B2RA03 – cDNA, FLJ94640, highly similar to Homo sapiens keratin 18 (KRT18), mRNA, Homo sapiens

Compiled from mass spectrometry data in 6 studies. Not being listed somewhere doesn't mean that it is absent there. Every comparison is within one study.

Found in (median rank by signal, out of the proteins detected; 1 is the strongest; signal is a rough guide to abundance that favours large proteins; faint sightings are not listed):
• liver microtissues — rank 5 of 1300 (1 study)
• craniopharyngioma — rank 90 of 5300 (1 study)
• coronary artery smooth muscle cells — rank 280 of 3600 (2 studies, 200 to 360)
• hTERT-BJ-5ta fibroblasts — rank 1000 of 2300 (1 study)

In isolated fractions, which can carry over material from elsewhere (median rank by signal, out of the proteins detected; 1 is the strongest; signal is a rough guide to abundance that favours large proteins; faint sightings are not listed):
• RPE-1 cells, cell-derived extracellular matrix — rank 89 of 1200 (1 study)